Title: ADH2, Alcohol dehydrogenase 2 in Saccharomyces cerevisiae

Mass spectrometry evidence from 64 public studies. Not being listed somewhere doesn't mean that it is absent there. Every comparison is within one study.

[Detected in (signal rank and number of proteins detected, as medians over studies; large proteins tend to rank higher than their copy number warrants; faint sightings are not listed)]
- meiotic cells: #3 of 2600 (1 study)
- colonies: #180 of 2500 (1 study)
- cultured cells: #320 of 3200 (52 studies, middle half 48 to 1100)
- yeast bread (Triticum aestivum with Saccharomyces cerevisiae): #360 of 1400 (1 study)

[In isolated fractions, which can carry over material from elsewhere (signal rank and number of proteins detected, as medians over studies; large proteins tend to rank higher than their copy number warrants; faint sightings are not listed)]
- cultured cells, mitochondria: #400 of 2800 (3 studies, 73 to 410)

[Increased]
- Saccharomyces cerevisiae P1 strain colonies grown 4 days on GMA medium | whi2 deletion vs wild type | 1.8-fold (n=3)
- Saccharomyces cerevisiae P1 strain colonies grown 4 days on GMA medium | psr1 psr2 double deletion vs wild type | 1.9-fold (n=3)
- Saccharomyces cerevisiae cells | stationary phase vs logarithmic phase, both in YPD medium | quantified only in YPD stationary (n=2)
- BY4741 yeast cells grown in glycerol medium | 4 h at 37 °C vs 25 °C, wild type | 2.3-fold (n=4)
- Saccharomyces cerevisiae BY4741 cells | 2 h glycerol at 37°C vs glucose, wild type | 24-fold (n=4)
- clarified lysate of Saccharomyces cerevisiae BY4742 cells from log-phase culture | desiccated and rehydrated soluble fraction vs total lysate | 1.9-fold (n=3)
- Saccharomyces cerevisiae cells | ethanol vs glucose as carbon source, wild type | 5400-fold (n=4)
- whole cells of Saccharomyces cerevisiae strain BY4741 | oleate vs glucose as carbon source | 100-fold (n=4)
- haploid Saccharomyces cerevisiae cells grown in SCD medium | prior heat shock vs no heat shock, 20 h glucose starvation | 1.8-fold (n=4)

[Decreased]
- Saccharomyces cerevisiae chemostat cultures at dilution rate 0.2 per hour | nitrogen limitation (C/N 30) vs carbon limitation | 69-fold (n=2)
- Saccharomyces cerevisiae chemostat cultures at dilution rate 0.2 per hour | nitrogen limitation (C/N 50) vs carbon limitation | 140-fold (n=2)
- Saccharomyces cerevisiae chemostat cultures at dilution rate 0.2 per hour | nitrogen limitation (C/N 115) vs carbon limitation | 91-fold (n=2)
- glucose-limited chemostat cultures of Saccharomyces cerevisiae CEN.PK113-7D | two-compartment scale-down system with glucose gradients vs single well-mixed chemostat | 2-fold (n=18)
- Saccharomyces cerevisiae bioethanol strain Ethanol Red grown in anaerobic glucose-limited chemostats | 12 °C vs 30 °C | 4.2-fold (n=3)
- Saccharomyces cerevisiae anchor-away strain cells | Hsf1 depletion with Msn2/Msn4 deletion vs control strain, at 37 °C for 30 min | 1.9-fold (n=3)
- Saccharomyces cerevisiae anchor-away strain cells | Hsf1 depletion with Msn2/Msn4 deletion vs control strain, at 42 °C for 30 min | 2-fold (n=3)
- Saccharomyces cerevisiae cells | 2 h recovery vs YPE growth, wild type | 1.8-fold (n=3)
- Saccharomyces cerevisiae BY4741 rrp6 deletion cells vs Saccharomyces cerevisiae BY4741 wild-type cells | rrp6 deletion vs wild type, both naive | 1.7-fold (n=4)
- haploid Saccharomyces cerevisiae cells grown in SCD medium | antimycin A vs no antimycin A, 20 h glucose starvation | 3.1-fold (n=4)

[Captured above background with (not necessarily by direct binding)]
- GFP-Trap pull-downs from baker's yeast cells | Pwp2-GFP pull-down vs GFP alone, both with b2-DHFR clogger induced | 2.1-fold (n=4)
- pull-downs from Saccharomyces cerevisiae cell lysates | microcystin-LR beads (exponentially growing cells) vs empty beads | 2-fold (n=3)